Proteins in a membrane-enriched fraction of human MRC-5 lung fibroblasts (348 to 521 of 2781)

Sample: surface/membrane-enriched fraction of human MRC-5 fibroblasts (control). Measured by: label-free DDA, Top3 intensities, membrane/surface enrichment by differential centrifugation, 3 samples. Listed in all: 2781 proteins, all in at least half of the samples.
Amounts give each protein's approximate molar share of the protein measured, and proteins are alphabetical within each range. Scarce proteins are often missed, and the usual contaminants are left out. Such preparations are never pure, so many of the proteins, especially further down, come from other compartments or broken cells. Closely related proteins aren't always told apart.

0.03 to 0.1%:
{"gene name": "ABCC1", "name": "Multidrug resistance-associated protein 1", "annotated in": "cell membrane and basolateral cell membrane"}
{"gene name": "ABCC4", "name": "ATP-binding cassette sub-family C member 4", "annotated in": "basolateral cell membrane and apical cell membrane"}
{"gene name": "ACTN4", "name": "Alpha-actinin-4", "annotated in": "nucleus and cytoplasm"}
{"gene name": "ANO10", "name": "Anoctamin-10", "annotated in": "cell membrane"}
{"gene name": "ANTXR1", "name": "Anthrax toxin receptor 1", "annotated in": "cell membrane and cell projection"}
{"gene name": "ANTXR2", "name": "Anthrax toxin receptor 2", "annotated in": "cell membrane and endoplasmic reticulum"}
{"gene name": "ANXA11", "name": "Annexin A11", "annotated in": "cytoplasm and melanosome"}
{"gene name": "ANXA4", "name": "Annexin A4", "annotated in": "zymogen granule membrane"}
{"gene name": "ANXA7", "name": "Annexin A7", "annotated in": ""}
{"gene name": "AP2A1", "name": "AP-2 complex subunit alpha-1", "annotated in": "cell membrane and membrane"}
{"gene name": "ARHGEF2", "name": "Rho guanine nucleotide exchange factor 2", "annotated in": "cytoplasm and cytoskeleton"}
{"gene name": "ARL6IP1", "name": "ADP-ribosylation factor-like protein 6-interacting protein 1", "annotated in": "endomembrane system and endoplasmic reticulum"}
{"gene name": "ATAD3A", "name": "ATPase family AAA domain-containing protein 3A", "annotated in": "mitochondrion"}
{"gene name": "ATP13A1", "name": "Endoplasmic reticulum transmembrane helix translocase", "annotated in": "endoplasmic reticulum"}
{"gene name": "ATP1B1", "name": "Sodium/potassium-transporting ATPase subunit beta-1", "annotated in": "cell membrane and apical cell membrane"}
{"gene name": "ATP2C1", "name": "Calcium-transporting ATPase type 2C member 1", "annotated in": "Golgi"}
{"gene name": "ATP5PD", "name": "ATP synthase peripheral stalk subunit d, mitochondrial", "annotated in": "mitochondrion"}
{"gene name": "ATP5PO", "name": "ATP synthase peripheral stalk subunit OSCP, mitochondrial", "annotated in": "mitochondrion"}
{"gene name": "ATP6V1A", "name": "V-type proton ATPase catalytic subunit A", "annotated in": "cytoplasm and cytosol"}
{"gene name": "CACNA2D1", "name": "Voltage-dependent calcium channel subunit alpha-2/delta-1", "annotated in": "membrane and cell membrane"}
{"gene name": "CADM1", "name": "Cell adhesion molecule 1", "annotated in": "cell membrane and synapse"}
{"gene name": "CAPZA1", "name": "F-actin-capping protein subunit alpha-1", "annotated in": "cytoplasm and cytoskeleton"}
{"gene name": "CCDC47", "name": "PAT complex subunit CCDC47", "annotated in": "endoplasmic reticulum and rough endoplasmic reticulum membrane"}
{"gene name": "CD276", "name": "CD276 antigen", "annotated in": "membrane"}
{"gene name": "CD82", "name": "CD82 antigen", "annotated in": "cell membrane and cytoplasmic vesicle"}
{"gene name": "CDH13", "name": "Cadherin-13", "annotated in": "cell membrane and cytoplasm"}
{"gene name": "CERS2", "name": "Ceramide synthase 2", "annotated in": "endoplasmic reticulum"}
{"gene name": "CMTM6", "name": "CKLF-like MARVEL transmembrane domain-containing protein 6", "annotated in": "cell membrane and early endosome membrane"}
{"gene name": "CNP", "name": "2',3'-cyclic-nucleotide 3'-phosphodiesterase", "annotated in": "membrane and melanosome"}
{"gene name": "CNTNAP1", "name": "Contactin-associated protein 1", "annotated in": "membrane and cell junction"}
{"gene name": "CORO1C", "name": "Coronin-1C", "annotated in": "cell membrane and cell projection"}
{"gene name": "CPNE3", "name": "Copine-3", "annotated in": "nucleus and cytoplasm"}
{"gene name": "CTNND1", "name": "Catenin delta-1", "annotated in": "cell junction and adherens junction"}
{"gene name": "CYB5A", "name": "Cytochrome b5", "annotated in": "endoplasmic reticulum and microsome membrane"}
{"gene name": "DAG1", "name": "Dystroglycan 1", "annotated in": "secreted and extracellular space"}
{"gene name": "DERL2", "name": "Derlin-2", "annotated in": "endoplasmic reticulum"}
{"gene name": "DSG2", "name": "Desmoglein-2", "annotated in": "cell membrane and cell junction"}
{"gene name": "EDIL3", "name": "EGF-like repeat and discoidin I-like domain-containing protein 3", "annotated in": "secreted"}
{"gene name": "EEF2", "name": "Elongation factor 2", "annotated in": "cytoplasm and nucleus"}
{"gene name": "EIF3A", "name": "Eukaryotic translation initiation factor 3 subunit A", "annotated in": "cytoplasm"}
{"gene name": "EMD", "name": "Emerin", "annotated in": "nucleus"}
{"gene name": "ENO1", "name": "Alpha-enolase", "annotated in": "cytoplasm and cell membrane"}
{"gene name": "ERP44", "name": "Endoplasmic reticulum resident protein 44", "annotated in": "endoplasmic reticulum"}
{"gene name": "FAF2", "name": "FAS-associated factor 2", "annotated in": "cytoplasm and lipid droplet"}
{"gene name": "GALNT5", "name": "Polypeptide N-acetylgalactosaminyltransferase 5", "annotated in": "Golgi"}
{"gene name": "GALNT7", "name": "N-acetylgalactosaminyltransferase 7", "annotated in": "Golgi"}
{"gene name": "GNAI3", "name": "Guanine nucleotide-binding protein G(i) subunit alpha-3", "annotated in": "cytoplasm and cell membrane"}
{"gene name": "GNAQ", "name": "Guanine nucleotide-binding protein G(q) subunit alpha", "annotated in": "cell membrane and Golgi"}
{"gene name": "GNAS", "name": "Guanine nucleotide-binding protein G(s) subunit alpha isoforms short", "annotated in": "cell membrane"}
{"gene name": "H3-7", "name": "Histone H3-7", "annotated in": "nucleus and chromosome"}
{"gene name": "HLA-B", "name": "HLA class I histocompatibility antigen, B alpha chain", "annotated in": "cell membrane and endoplasmic reticulum"}
{"gene name": "HNRNPK", "name": "Heterogeneous nuclear ribonucleoprotein K", "annotated in": "cytoplasm and nucleus"}
{"gene name": "HRAS", "name": "GTPase HRas", "annotated in": "cell membrane and Golgi"}
{"gene name": "IER3IP1", "name": "Immediate early response 3-interacting protein 1", "annotated in": "endoplasmic reticulum"}
{"gene name": "IMMT", "name": "MICOS complex subunit MIC60", "annotated in": "mitochondrion"}
{"gene name": "JSRP1", "name": "Junctional sarcoplasmic reticulum protein 1", "annotated in": "sarcoplasmic reticulum membrane and endoplasmic reticulum"}
{"gene name": "KIRREL1", "name": "Kin of IRRE-like protein 1", "annotated in": "cell membrane"}
{"gene name": "KPNB1", "name": "Importin subunit beta-1", "annotated in": "cytoplasm and nucleus"}
{"gene name": "KTN1", "name": "Kinectin", "annotated in": "endoplasmic reticulum"}
{"gene name": "LDLR", "name": "Low-density lipoprotein receptor", "annotated in": "cell membrane and membrane"}
{"gene name": "LMBRD1", "name": "Lysosomal cobalamin transport escort protein LMBD1", "annotated in": "endoplasmic reticulum and lysosome"}
{"gene name": "MCAM", "name": "Cell surface glycoprotein MUC18", "annotated in": "membrane"}
{"gene name": "MEST", "name": "Mesoderm-specific transcript homolog protein", "annotated in": "endoplasmic reticulum"}
{"gene name": "MGAT1", "name": "Alpha-1,3-mannosyl-glycoprotein 2-beta-N-acetylglucosaminyltransferase", "annotated in": "Golgi and cytoplasm"}
{"gene name": "MGST1", "name": "Microsomal glutathione S-transferase 1", "annotated in": "endoplasmic reticulum and mitochondrion"}
{"gene name": "MLEC", "name": "Malectin", "annotated in": "endoplasmic reticulum"}
{"gene name": "MOGS", "name": "Mannosyl-oligosaccharide glucosidase", "annotated in": "endoplasmic reticulum"}
{"gene name": "MTCH2", "name": "Mitochondrial carrier homolog 2", "annotated in": "mitochondrion"}
{"gene name": "MXRA7", "name": "Matrix-remodeling-associated protein 7", "annotated in": "membrane"}
{"gene name": "NCL", "name": "Nucleolin", "annotated in": "nucleus and nucleolus"}
{"gene name": "NCLN", "name": "BOS complex subunit NCLN", "annotated in": "endoplasmic reticulum"}
{"gene name": "NCOA4", "name": "Nuclear receptor coactivator 4", "annotated in": "cytoplasmic vesicle and autophagosome"}
{"gene name": "NSF", "name": "Vesicle-fusing ATPase", "annotated in": "cytoplasm"}
{"gene name": "P4HB", "name": "Protein disulfide-isomerase", "annotated in": "endoplasmic reticulum and melanosome"}
{"gene name": "PCBP1", "name": "Poly(rC)-binding protein 1", "annotated in": "nucleus and cytoplasm"}
{"gene name": "PCBP2", "name": "Poly(rC)-binding protein 2", "annotated in": "nucleus and cytoplasm"}
{"gene name": "PDCD1LG2", "name": "Programmed cell death 1 ligand 2", "annotated in": "secreted and endomembrane system"}
{"gene name": "PDGFRA", "name": "Platelet-derived growth factor receptor alpha", "annotated in": "cell membrane and cell projection"}
{"gene name": "PDIA6", "name": "Protein disulfide-isomerase A6", "annotated in": "endoplasmic reticulum and cell membrane"}
{"gene name": "PGRMC1", "name": "Membrane-associated progesterone receptor component 1", "annotated in": "microsome membrane and smooth endoplasmic reticulum membrane"}
{"gene name": "PIP4P2", "name": "Type 2 phosphatidylinositol 4,5-bisphosphate 4-phosphatase", "annotated in": "late endosome membrane and lysosome"}
{"gene name": "PLD3", "name": "5'-3' exonuclease PLD3", "annotated in": "endoplasmic reticulum and lysosome"}
{"gene name": "PON2", "name": "Serum paraoxonase/arylesterase 2", "annotated in": "membrane"}
{"gene name": "PRDX1", "name": "Peroxiredoxin-1", "annotated in": "cytoplasm and melanosome"}
{"gene name": "RAB13", "name": "Ras-related protein Rab-13", "annotated in": "cell membrane and cytoplasmic vesicle membrane"}
{"gene name": "RAB22A", "name": "Ras-related protein Rab-22A", "annotated in": "endosome membrane and cell membrane"}
{"gene name": "RAB34", "name": "Ras-related protein Rab-34", "annotated in": "cytoplasm and Golgi"}
{"gene name": "RAB3B", "name": "Ras-related protein Rab-3B", "annotated in": "cell membrane and Golgi"}
{"gene name": "RACK1", "name": "Small ribosomal subunit protein RACK1", "annotated in": "cell membrane and cytoplasm"}
{"gene name": "RDH11", "name": "Retinol dehydrogenase 11", "annotated in": "endoplasmic reticulum"}
{"gene name": "RHOC", "name": "Rho-related GTP-binding protein RhoC", "annotated in": "cell membrane and cleavage furrow"}
{"gene name": "RHOG", "name": "Rho-related GTP-binding protein RhoG", "annotated in": "cell membrane"}
{"gene name": "RPL35A", "name": "Large ribosomal subunit protein eL33", "annotated in": "cytoplasm"}
{"gene name": "RPLP2", "name": "Large ribosomal subunit protein P2", "annotated in": ""}
{"gene name": "RPS14", "name": "Small ribosomal subunit protein uS11", "annotated in": "cytoplasm and nucleus"}
{"gene name": "RPS15", "name": "Small ribosomal subunit protein uS19", "annotated in": "cytoplasm"}
{"gene name": "RPS15A", "name": "Small ribosomal subunit protein uS8", "annotated in": "cytoplasm and nucleus"}
{"gene name": "RPS23", "name": "Small ribosomal subunit protein uS12", "annotated in": "cytoplasm and cytosol"}
{"gene name": "RPS25", "name": "Small ribosomal subunit protein eS25", "annotated in": "cytoplasm"}
{"gene name": "RPS26", "name": "Small ribosomal subunit protein eS26", "annotated in": "cytoplasm and cytosol"}
{"gene name": "RPS27", "name": "Small ribosomal subunit protein eS27", "annotated in": "cytoplasm and nucleus"}
{"gene name": "RRAS2", "name": "Ras-related protein R-Ras2", "annotated in": "cell membrane and Golgi"}
{"gene name": "SACM1L", "name": "Phosphatidylinositol-3-phosphatase SAC1", "annotated in": "endoplasmic reticulum and Golgi"}
{"gene name": "SAR1A", "name": "Small COPII coat GTPase SAR1A", "annotated in": "endoplasmic reticulum and Golgi"}
{"gene name": "SCCPDH", "name": "Saccharopine dehydrogenase-like oxidoreductase", "annotated in": ""}
{"gene name": "SEL1L", "name": "Protein sel-1 homolog 1", "annotated in": "endoplasmic reticulum"}
{"gene name": "SERINC1", "name": "Serine incorporator 1", "annotated in": "endoplasmic reticulum"}
{"gene name": "SFXN1", "name": "Sideroflexin-1", "annotated in": "mitochondrion"}
{"gene name": "SFXN3", "name": "Sideroflexin-3", "annotated in": "mitochondrion"}
{"gene name": "SLC12A2", "name": "Solute carrier family 12 member 2", "annotated in": "basolateral cell membrane"}
{"gene name": "SLC16A3", "name": "Monocarboxylate transporter 4", "annotated in": "cell membrane and basolateral cell membrane"}
{"gene name": "SLC20A2", "name": "Sodium-dependent phosphate transporter 2", "annotated in": "cell membrane and apical cell membrane"}
{"gene name": "SLC30A7", "name": "Zinc transporter 7", "annotated in": "Golgi and cytoplasmic vesicle"}
{"gene name": "SLC35B2", "name": "Adenosine 3'-phospho 5'-phosphosulfate transporter 1", "annotated in": "Golgi"}
{"gene name": "SLC44A2", "name": "Choline transporter-like protein 2", "annotated in": "cell membrane and mitochondrion"}
{"gene name": "SNAP23", "name": "Synaptosomal-associated protein 23", "annotated in": "cell membrane and synapse"}
{"gene name": "SORT1", "name": "Sortilin", "annotated in": "Golgi and endosome membrane"}
{"gene name": "SPTLC1", "name": "Serine palmitoyltransferase 1", "annotated in": "endoplasmic reticulum"}
{"gene name": "SRPRA", "name": "Signal recognition particle receptor subunit alpha", "annotated in": "endoplasmic reticulum"}
{"gene name": "STT3B", "name": "Dolichyl-diphosphooligosaccharide--protein glycosyltransferase subunit STT3B", "annotated in": "endoplasmic reticulum"}
{"gene name": "STX4", "name": "Syntaxin-4", "annotated in": "cell membrane and cell projection"}
{"gene name": "STX8", "name": "Syntaxin-8", "annotated in": "membrane"}
{"gene name": "TAX1BP1", "name": "Tax1-binding protein 1", "annotated in": "cytoplasm and mitochondrion"}
{"gene name": "TBL2", "name": "Transducin beta-like protein 2", "annotated in": ""}
{"gene name": "TGFBR2", "name": "TGF-beta receptor type-2", "annotated in": "cell membrane and membrane raft"}
{"gene name": "TM9SF2", "name": "Transmembrane 9 superfamily member 2", "annotated in": "endosome membrane and Golgi"}
{"gene name": "TM9SF4", "name": "Transmembrane 9 superfamily member 4", "annotated in": "membrane and Golgi"}
{"gene name": "TMED4", "name": "Transmembrane emp24 domain-containing protein 4", "annotated in": "endoplasmic reticulum"}
{"gene name": "TMX1", "name": "Thioredoxin-related transmembrane protein 1", "annotated in": "endoplasmic reticulum and mitochondrion"}
{"gene name": "TMX2", "name": "Thioredoxin-related transmembrane protein 2", "annotated in": "endoplasmic reticulum and mitochondrion"}
{"gene name": "TPBG", "name": "Trophoblast glycoprotein", "annotated in": "cell membrane"}
{"gene name": "TRAM1", "name": "Translocating chain-associated membrane protein 1", "annotated in": "endoplasmic reticulum"}
{"gene name": "TRPV2", "name": "Transient receptor potential cation channel subfamily V member 2", "annotated in": "cell membrane and cytoplasm"}
{"gene name": "UGGT1", "name": "UDP-glucose:glycoprotein glucosyltransferase 1", "annotated in": "endoplasmic reticulum"}
{"gene name": "UTRN", "name": "Utrophin", "annotated in": "postsynaptic cell membrane and cytoplasm"}
{"gene name": "VCP", "name": "Transitional endoplasmic reticulum ATPase", "annotated in": "cytoplasm and cytosol"}
{"gene name": "VPS35", "name": "Vacuolar protein sorting-associated protein 35", "annotated in": "cytoplasm and membrane"}
{"gene name": "VSIR", "name": "V-type immunoglobulin domain-containing suppressor of T-cell activation", "annotated in": "cell membrane"}
{"gene name": "WFS1", "name": "Wolframin", "annotated in": "endoplasmic reticulum and cytoplasmic vesicle"}
{"gene name": "XRCC5", "name": "X-ray repair cross-complementing protein 5", "annotated in": "nucleus and nucleolus"}
{"gene name": "YIF1B", "name": "Protein YIF1B", "annotated in": "endoplasmic reticulum and Golgi"}
{"gene name": "YIPF3", "name": "Protein YIPF3", "annotated in": "cell membrane and cytoplasm"}
{"gene name": "YWHAE", "name": "14-3-3 protein epsilon", "annotated in": "nucleus and cytoplasm"}

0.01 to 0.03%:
{"gene name": "ALDOA", "name": "Fructose-bisphosphate aldolase A", "annotated in": "cytoplasm and myofibril"}
{"gene name": "DDR2", "name": "Discoidin domain-containing receptor 2", "annotated in": "cell membrane"}
{"gene name": "EHD1", "name": "EH domain-containing protein 1", "annotated in": "recycling endosome membrane and early endosome membrane"}
{"gene name": "EHD4", "name": "EH domain-containing protein 4", "annotated in": "early endosome membrane and recycling endosome membrane"}
{"gene name": "FERMT2", "name": "Fermitin family homolog 2", "annotated in": "cytoplasm and cell cortex"}
{"gene name": "FKBP11", "name": "Peptidyl-prolyl cis-trans isomerase FKBP11", "annotated in": "membrane"}
{"gene name": "FKBP8", "name": "Peptidyl-prolyl cis-trans isomerase FKBP8", "annotated in": "mitochondrion"}
{"gene name": "H2BC21/H2BC3/H2BC17", "name": "Histone H2B type 2-E", "annotated in": "nucleus and chromosome"}
{"gene name": "HACD3", "name": "Very-long-chain (3R)-3-hydroxyacyl-CoA dehydratase 3", "annotated in": "endoplasmic reticulum"}
{"gene name": "LAMP2", "name": "Lysosome-associated membrane glycoprotein 2", "annotated in": "lysosome and endosome membrane"}
{"gene name": "LNPEP", "name": "Leucyl-cystinyl aminopeptidase", "annotated in": "cell membrane and secreted"}
{"gene name": "MAP9", "name": "Microtubule-associated protein 9", "annotated in": "cytoplasm and cytoskeleton"}
{"gene name": "MBOAT7", "name": "Membrane-bound acylglycerophosphatidylinositol O-acyltransferase MBOAT7", "annotated in": "endoplasmic reticulum"}
{"gene name": "PABPC1", "name": "Polyadenylate-binding protein 1", "annotated in": "cytoplasm and stress granule"}
{"gene name": "PICALM", "name": "Phosphatidylinositol-binding clathrin assembly protein", "annotated in": "cell membrane and membrane"}
{"gene name": "PNPLA6", "name": "Patatin-like phospholipase domain-containing protein 6", "annotated in": "endoplasmic reticulum"}
{"gene name": "PRKCA", "name": "Protein kinase C alpha type", "annotated in": "cytoplasm and cell membrane"}
{"gene name": "PVR", "name": "Poliovirus receptor", "annotated in": "cell membrane and secreted"}
{"gene name": "RABAC1", "name": "Prenylated Rab acceptor protein 1", "annotated in": "cell membrane and cytoplasm"}
{"gene name": "RAC2", "name": "Ras-related C3 botulinum toxin substrate 2", "annotated in": "cytoplasm"}
{"gene name": "RPL15", "name": "Large ribosomal subunit protein eL15", "annotated in": "cytoplasm"}
{"gene name": "RPL32", "name": "Large ribosomal subunit protein eL32", "annotated in": "cytoplasm"}
{"gene name": "RPL35", "name": "Large ribosomal subunit protein uL29", "annotated in": "cytoplasm"}
{"gene name": "SEPTIN2", "name": "Septin-2", "annotated in": "cytoplasm and cytoskeleton"}
{"gene name": "SOAT1", "name": "Sterol O-acyltransferase 1", "annotated in": "endoplasmic reticulum"}
{"gene name": "SYPL1", "name": "Synaptophysin-like protein 1", "annotated in": "cytoplasmic vesicle membrane and melanosome"}
{"gene name": "TAP1", "name": "Antigen peptide transporter 1", "annotated in": "endoplasmic reticulum"}
{"gene name": "TMEM119", "name": "Transmembrane protein 119", "annotated in": "cell membrane and cytoplasm"}
{"gene name": "TPD52L2", "name": "Tumor protein D54", "annotated in": ""}
{"gene name": "TRPA1", "name": "Transient receptor potential cation channel subfamily A member 1", "annotated in": "cell membrane"}
{"gene name": "VASN", "name": "Vasorin", "annotated in": "membrane and secreted"}